== SPDSYN1 (Spermidine synthase 1), Oryza sativa ==

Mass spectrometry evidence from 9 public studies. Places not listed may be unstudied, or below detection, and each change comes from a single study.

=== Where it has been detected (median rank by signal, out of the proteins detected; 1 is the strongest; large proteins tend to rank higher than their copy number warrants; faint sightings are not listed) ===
• shoot (Oryza sativa with Rhizoctonia solani); #690 of 4300 (1 study)
• cultured cells; #500 of 1900 (1 study)
• shoot; #790 of 4300 (1 study)
• seedling; #1300 of 4200 (1 study)
• anther; #900 of 1700 (1 study)
• seed; #1800 of 6000 (1 study)
• leaf (Oryza sativa with Magnaporthe oryzae); #1200 of 2300 (1 study)
• leaf; #3300 of 7500 (5 studies, 1600 to 4100)